**Covalent PIN1 inhibitor CL41 versus DMSO in cultured human cells (rows 1–374 of 1123)**

Human cells were treated with CL41, a covalent inhibitor of the prolyl isomerase PIN1, or with DMSO vehicle. PIN1 isomerises phosphorylated Ser/Thr-Pro bonds and thereby regulates many signalling proteins and transcription factors, including MYC. Covalent inhibitors of this kind react with a cysteine in its active site.

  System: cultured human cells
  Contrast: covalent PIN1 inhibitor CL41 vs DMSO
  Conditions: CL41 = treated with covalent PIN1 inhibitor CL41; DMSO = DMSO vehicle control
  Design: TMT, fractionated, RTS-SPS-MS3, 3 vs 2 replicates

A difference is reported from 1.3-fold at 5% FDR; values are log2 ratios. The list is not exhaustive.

Of 7264 proteins tested, 442 were higher and 681 lower in “CL41” than in “DMSO”.

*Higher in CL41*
gene	log2_ratio	consistent_replicates	q
OSGIN1	+4.3	3/3	3e-09
HMOX1	+3.4	3/3	1e-09
FTL	+3.3	3/3	7e-07
SRXN1	+2.6	3/3	1e-07
CDKN1A	+2.3	3/3	2e-07
FTH1	+2.2	3/3	4e-06
CYP4F11	+2.1	3/3	1e-07
FBXW11	+2.1	3/3	5e-07
ABHD4	+2.1	3/3	5e-07
GDF15	+1.9	3/3	3e-07
HECW1	+1.7	3/3	2e-07
MAP2	+1.7	3/3	1e-07
CBR3	+1.7	3/3	1e-07
NFE2L2	+1.7	3/3	2e-06
IFRD1	+1.6	3/3	5e-07
SLC7A11	+1.6	3/3	4e-07
GCLM	+1.6	3/3	8e-08
ALAS1	+1.5	3/3	8e-08
RSRP1	+1.5	3/3	4e-06
NCOA4	+1.4	3/3	3e-06
TNFSF9	+1.3	3/3	2e-06
SESN2	+1.2	3/3	7e-06
GCLC	+1.2	3/3	2e-07
PIM2	+1.2	3/3	0.004
GLA	+1.1	3/3	3e-07
SGO2	+1.1	3/3	7e-06
NIBAN1	+1.1	3/3	8e-06
DNAJB4	+1.1	3/3	5e-07
CCN1	+1.1	3/3	4e-06
SOD1	+1.1	3/3	3e-05
NQO1	+1.1	3/3	6e-07
KIAA1217	+1.1	3/3	2e-06
WDR45	+1.1	3/3	3e-06
CLU	+1.1	3/3	1e-06
LGALS8	+1.1	3/3	2e-06
NUMBL	+1.1	3/3	2e-06
CHPF2	+1.1	3/3	1e-06
CTSV	+1.1	3/3	2e-06
TNFRSF10B	+1.1	3/3	6e-06
CCNE1	+1.1	3/3	2e-06
ABCB6	+1.0	3/3	7e-05
MAGEA2	+1.0	3/3	0.0005
CKAP2	+1.0	3/3	5e-06
SP6	+1.0	3/3	2e-05
SERPINE1	+1.0	3/3	3e-05
WSB1	+1.0	3/3	1e-05
APOL2	+1.0	3/3	3e-06
CCND3	+1.0	3/3	3e-05
SFN	+1.0	3/3	6e-07
HSPB8	+1.0	3/3	3e-05
HSPA1A	+1.0	3/3	2e-06
AKR1C3	+1.0	3/3	3e-05
IQCA1L	+1.0	3/3	0.001
CDKN2B	+1.0	3/3	0.0004
PHLDA3	+1.0	3/3	8e-06
RNASEL	+1.0	3/3	8e-06
ITM2B	+1.0	3/3	2e-05
RBIS	+1.0	3/3	9e-06
TMEM59	+1.0	3/3	0.02
GPAT3	+1.0	3/3	4e-06
B4GALNT1	+1.0	3/3	5e-05
HSPA6	+1.0	3/3	9e-07
CCND1	+1.0	3/3	2e-06
IRS2	+0.9	3/3	1e-05
UNKL	+0.9	3/3	5e-06
TSPYL2	+0.9	3/3	2e-05
PIR	+0.9	3/3	2e-06
STC2	+0.9	3/3	7e-05
HKDC1	+0.9	3/3	3e-05
GPATCH2L	+0.9	3/3	5e-05
SERPINB8	+0.9	3/3	8e-07
ME1	+0.9	3/3	8e-07
PSAP	+0.9	3/3	5e-06
EPDR1	+0.9	3/3	8e-05
GULP1	+0.9	3/3	8e-06
TROAP	+0.9	3/3	9e-05
CLK1	+0.9	3/3	1e-06
CYB5R1	+0.9	3/3	2e-06
SFXN5	+0.9	3/3	3e-05
KCNAB2	+0.9	3/3	8e-06
ZNF227	+0.9	3/3	6e-05
C4B	+0.9	3/3	1e-05
TXNL4B	+0.9	3/3	3e-06
NAV3	+0.8	3/3	1e-05
ABHD5	+0.8	3/3	4e-05
BLVRB	+0.8	3/3	5e-06
ITPKC	+0.8	3/3	4e-06
CENATAC	+0.8	3/3	9e-05
KCTD5	+0.8	3/3	0.0002
HSPA13	+0.8	3/3	1e-05
SQSTM1	+0.8	3/3	4e-06
FOSL1	+0.8	3/3	6e-06
JUN	+0.8	3/3	0.0003
FN1	+0.8	3/3	0.0006
CTSL	+0.8	3/3	0.0001
BSDC1	+0.8	3/3	2e-05
HTATIP2	+0.8	3/3	2e-06
NDRG1	+0.8	3/3	2e-06
TTC17	+0.8	3/3	2e-06
FAS	+0.8	3/3	9e-06
BPGM	+0.8	3/3	9e-05
MDM2	+0.8	3/3	5e-05
DNAJA4	+0.8	3/3	4e-06
NOCT	+0.8	3/3	3e-05
ZNF136	+0.8	3/3	4e-05
ZNF593	+0.7	3/3	0.0005
NQO2	+0.7	3/3	9e-06
BSCL2	+0.7	3/3	0.0001
DNAJB14	+0.7	3/3	5e-06
F10	+0.7	3/3	0.0002
AURKA	+0.7	3/3	3e-06
MORF4L2	+0.7	3/3	9e-06
CASP4	+0.7	3/3	2e-05
MAP1LC3B2	+0.7	3/3	8e-05
AIFM2	+0.7	3/3	1e-05
LIPH	+0.7	3/3	0.0003
ELL	+0.7	3/3	3e-06
FKBP14	+0.7	3/3	9e-05
NPC1	+0.7	3/3	5e-06
GSR	+0.7	3/3	3e-06
GBA2	+0.7	3/3	0.0002
SNIP1	+0.7	3/3	1e-05
USP33	+0.7	3/3	3e-06
BTBD10	+0.7	3/3	1e-05
SERPINB5	+0.7	3/3	3e-06
PHLDB3	+0.7	3/3	0.003
ETS1	+0.7	3/3	0.0008
ZNF600	+0.7	3/3	0.0002
CEP104	+0.7	3/3	0.0004
TRIML2	+0.7	3/3	0.0002
C3	+0.7	3/3	7e-05
PLEKHO2	+0.7	3/3	9e-06
EMC3	+0.7	3/3	1e-05
CFAP100	+0.7	3/3	6e-05
ASB7	+0.7	3/3	0.0003
MGAT5	+0.7	3/3	3e-05
GNPDA2	+0.7	3/3	0.0003
AEN	+0.7	3/3	7e-05
GPC1	+0.7	3/3	4e-06
ST7	+0.7	3/3	2e-05
ABCD1	+0.7	3/3	0.0003
IMMP2L	+0.7	3/3	4e-05
TSPAN9	+0.7	3/3	0.0001
UGDH	+0.7	3/3	4e-06
KLHL42	+0.6	3/3	2e-05
MSMO1	+0.6	3/3	0.0002
PCYT1A	+0.6	3/3	5e-06
POLH	+0.6	3/3	0.0003
STK17A	+0.6	3/3	7e-05
SMTN	+0.6	3/3	5e-06
CST6	+0.6	3/3	0.0004
KIFC1	+0.6	3/3	2e-05
BAG3	+0.6	3/3	7e-06
OTUD5	+0.6	3/3	0.0004
SNX16	+0.6	3/3	0.0002
MGST1	+0.6	3/3	0.0005
KLHL21	+0.6	3/3	7e-05
ZNHIT6	+0.6	3/3	7e-06
NDFIP2	+0.6	3/3	0.0009
TSPYL1	+0.6	3/3	5e-06
LMCD1	+0.6	3/3	0.0009
EPPK1	+0.6	3/3	6e-06
GARRE1	+0.6	3/3	0.002
TXN	+0.6	3/3	0.01
KDM3A	+0.6	3/3	1e-05
SPINT2	+0.6	3/3	6e-06
DYM	+0.6	3/3	0.0001
EID2	+0.6	3/3	0.0006
FLYWCH1	+0.6	3/3	0.0002
MORC2	+0.6	3/3	7e-06
TDG	+0.6	3/3	2e-05
SQLE	+0.6	3/3	7e-05
ZNF761	+0.6	3/3	0.0002
SCNM1	+0.6	3/3	0.002
TIMP1	+0.6	3/3	0.002
LPIN1	+0.6	3/3	0.0002
UBIAD1	+0.6	3/3	3e-05
ITPRIP	+0.6	3/3	0.0003
AP1S2	+0.6	3/3	0.0002
PDCD4	+0.6	3/3	0.002
SCPEP1	+0.6	3/3	4e-05
DNAJB6	+0.6	3/3	0.0002
NUSAP1	+0.6	3/3	0.0002
TIGAR	+0.6	3/3	4e-05
TNPO1	+0.6	3/3	7e-06
TRIB1	+0.6	3/3	0.001
CHP1	+0.6	3/3	5e-05

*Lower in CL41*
gene	log2_ratio	consistent_replicates	q
USP48	-2.1	3/3	1e-07
SOX4	-2.0	3/3	5e-05
CDCA7	-1.7	3/3	3e-06
PDE4B	-1.7	3/3	6e-07
STMN3	-1.5	3/3	1e-06
CYP24A1	-1.5	3/3	2e-06
SCARA3	-1.5	3/3	3e-06
HOXB8	-1.4	3/3	2e-06
MUTYH	-1.4	3/3	4e-06
DZIP3	-1.3	3/3	1e-05
TNS4	-1.3	3/3	1e-06
RHOBTB3	-1.3	3/3	2e-05
SORL1	-1.3	3/3	7e-07
PATZ1	-1.3	3/3	6e-06
IVNS1ABP	-1.2	3/3	1e-06
KITLG	-1.2	3/3	6e-07
TRDMT1	-1.2	3/3	5e-06
DDX11L8	-1.2	3/3	9e-06
CYP51A1	-1.2	3/3	8e-07
FIZ1	-1.2	3/3	0.002
MKS1	-1.2	3/3	2e-05
RTEL1	-1.1	3/3	2e-05
RCCD1	-1.1	3/3	8e-06
GLI2	-1.1	3/3	0.0002
TFAP4	-1.1	3/3	3e-06
JADE2	-1.1	3/3	4e-06
TIMM8B	-1.1	3/3	2e-05
SELENOH	-1.1	3/3	7e-06
TOPORS	-1.1	3/3	2e-05
ACAT1	-1.1	3/3	7e-07
GPX4	-1.1	3/3	6e-07
ZMYM3	-1.1	3/3	8e-07
SORT1	-1.1	3/3	8e-06
ETAA1	-1.0	3/3	0.001
FANCA	-1.0	3/3	8e-06
SPA17	-1.0	3/3	8e-06
ZNF827	-1.0	3/3	3e-06
UNC13D	-1.0	3/3	0.0003
RCOR2	-1.0	3/3	7e-05
BRIP1	-1.0	3/3	4e-06
RSAD1	-1.0	3/3	8e-06
ITPRID2	-1.0	3/3	8e-07
LIX1L	-1.0	3/3	2e-05
P3H4	-1.0	3/3	0.0001
CIBAR1	-1.0	3/3	1e-06
ELFN2	-1.0	3/3	2e-06
SREBF1	-1.0	3/3	4e-05
CDC25B	-1.0	3/3	1e-06
TYMS	-1.0	3/3	2e-05
SSBP4	-1.0	3/3	3e-05
RNF220	-0.9	3/3	1e-05
RECQL4	-0.9	3/3	4e-06
ZNF385A	-0.9	3/3	6e-06
NOVA2	-0.9	3/3	0.0002
MTUS1	-0.9	3/3	8e-07
ALDH3B1	-0.9	3/3	4e-05
TIAM1	-0.9	3/3	2e-06
FDX1	-0.9	3/3	2e-06
MAPK1IP1L	-0.9	3/3	0.03
MLPH	-0.9	3/3	7e-06
FBXL6	-0.9	3/3	0.0001
FAM161A	-0.9	3/3	0.0003
ZNF618	-0.9	3/3	3e-05
DDX11	-0.9	3/3	3e-06
FAAP100	-0.9	3/3	6e-06
DYNC2I2	-0.9	3/3	3e-05
EXO1	-0.9	3/3	4e-06
SLC38A2	-0.9	3/3	1e-06
MGA	-0.9	3/3	1e-06
MELK	-0.9	3/3	4e-06
VSIR	-0.9	3/3	2e-05
FADS1	-0.9	3/3	9e-06
NECTIN3	-0.9	3/3	2e-05
GTF2IRD1	-0.9	3/3	0.0001
TCEAL4	-0.9	3/3	3e-05
ITGB4	-0.8	3/3	1e-06
TEDC2	-0.8	3/3	1e-05
CKB	-0.8	3/3	7e-06
PCLAF	-0.8	3/3	2e-06
LRRC45	-0.8	3/3	0.0001
IFT172	-0.8	3/3	2e-05
BRCA2	-0.8	3/3	9e-06
NHS	-0.8	3/3	0.0002
LIAS	-0.8	3/3	2e-05
SLC12A7	-0.8	3/3	5e-06
ISCA2	-0.8	3/3	5e-06
RASSF3	-0.8	3/3	0.0001
ATAD5	-0.8	3/3	0.0001
ARHGEF19	-0.8	3/3	0.0004
MMP15	-0.8	3/3	4e-05
CAPN15	-0.8	3/3	6e-05
CIAO3	-0.8	3/3	6e-06
ZIC2	-0.8	3/3	8e-05
HERC4	-0.8	3/3	2e-06
AEBP2	-0.8	3/3	0.0001
OBI1	-0.8	3/3	9e-06
DHX34	-0.8	3/3	0.0001
METTL17	-0.8	3/3	5e-06
ESRP1	-0.8	3/3	2e-06
GLT8D1	-0.8	3/3	0.0001
ZNF518A	-0.8	3/3	3e-05
SLC20A1	-0.8	3/3	7e-05
G2E3	-0.8	3/3	0.0002
SPG11	-0.8	3/3	0.0002
ODC1	-0.8	3/3	2e-05
CDCA7L	-0.8	3/3	3e-05
KBTBD4	-0.8	3/3	0.0001
LRP11	-0.8	3/3	0.0003
SOCS6	-0.8	3/3	4e-06
DERPC	-0.8	3/3	3e-05
WEE1	-0.8	3/3	3e-05
F3	-0.8	3/3	0.0002
CELSR1	-0.8	3/3	0.0003
LARGE2	-0.8	3/3	0.002
MLLT10	-0.8	3/3	4e-05
HLTF	-0.8	3/3	2e-06
SMARCA1	-0.8	3/3	2e-06
PKMYT1	-0.8	3/3	2e-05
GCAT	-0.8	3/3	0.0001
DCAF11	-0.8	3/3	0.0001
MEX3B	-0.8	3/3	0.0003
HOXA10	-0.8	3/3	0.0002
DNA2	-0.8	3/3	0.0002
BCAM	-0.8	3/3	0.0002
E2F4	-0.8	3/3	9e-06
SDC1	-0.8	3/3	9e-06
DHRS3	-0.8	3/3	2e-05
VCAN	-0.8	3/3	0.0001
TNS3	-0.8	3/3	5e-06
ZZEF1	-0.8	3/3	3e-06
CDK5RAP1	-0.7	3/3	4e-06
TONSL	-0.7	3/3	7e-06
GPX1	-0.7	3/3	4e-06
MYBL2	-0.7	3/3	0.0001
TCF3	-0.7	3/3	5e-06
F2RL1	-0.7	3/3	0.0002
H1-0	-0.7	3/3	8e-06
ZHX1	-0.7	3/3	1e-05
KLK6	-0.7	3/3	0.002
PCNX3	-0.7	3/3	2e-05
TMEM132A	-0.7	3/3	2e-05
MIS18BP1	-0.7	3/3	1e-05
PHF19	-0.7	3/3	1e-05
TRIM65	-0.7	3/3	2e-05
ARHGEF3	-0.7	3/3	0.0002
SEMA3C	-0.7	3/3	7e-05
MTR	-0.7	3/3	8e-06
COL6A1	-0.7	3/3	8e-06
ESRRA	-0.7	3/3	3e-05
SEZ6L2	-0.7	3/3	0.0002
TBC1D8	-0.7	3/3	0.0003
FGFBP1	-0.7	3/3	0.004
POLD1	-0.7	3/3	3e-06
AKAP12	-0.7	3/3	3e-06
KANK2	-0.7	3/3	1e-05
PCM1	-0.7	3/3	3e-06
VEZF1	-0.7	3/3	2e-05
POLE	-0.7	3/3	5e-06
DDR1	-0.7	3/3	4e-06
STX10	-0.7	3/3	9e-06
RPUSD4	-0.7	3/3	5e-05
STMN1	-0.7	3/3	5e-06
COMMD3-BMI1	-0.7	3/3	0.0002
PKN3	-0.7	3/3	0.0002
PCGF6	-0.7	3/3	9e-05
DMWD	-0.7	3/3	0.005
SPAG7	-0.7	3/3	4e-06
CLUAP1	-0.7	3/3	6e-05
OSGEPL1	-0.7	3/3	0.0002
SYNE2	-0.7	3/3	3e-06
DIXDC1	-0.7	3/3	0.0002
JPT1	-0.7	3/3	4e-05
EHBP1	-0.7	3/3	3e-06
FRMD5	-0.7	3/3	5e-05
DENND5B	-0.7	3/3	6e-05
MCRIP2	-0.7	3/3	0.0002
MTERF3	-0.7	3/3	1e-05
DUS1L	-0.7	3/3	3e-05
PAQR3	-0.7	3/3	0.0002
IRS1	-0.7	3/3	3e-06
MTMR4	-0.7	3/3	0.0001
MCAM	-0.7	3/3	4e-05
RAD18	-0.7	3/3	4e-06
MSL2	-0.7	3/3	0.0002
NR1D1	-0.7	3/3	0.0001
KLF16	-0.7	3/3	0.0002
NSD2	-0.7	3/3	4e-06

Among the increases, NRF2-driven antioxidant genes dominate: heme oxygenase 1, OSGIN1, sulfiredoxin, both glutamate-cysteine ligase subunits and SLC7A11, with NRF2 itself up about threefold. Ferritin chains and NCOA4 rise, and so do the stress markers p21 (CDKN1A), GDF15 and sestrin-2. This antioxidant response is typical of cysteine-reactive compounds and may not be specific to PIN1, while MYC falls only modestly.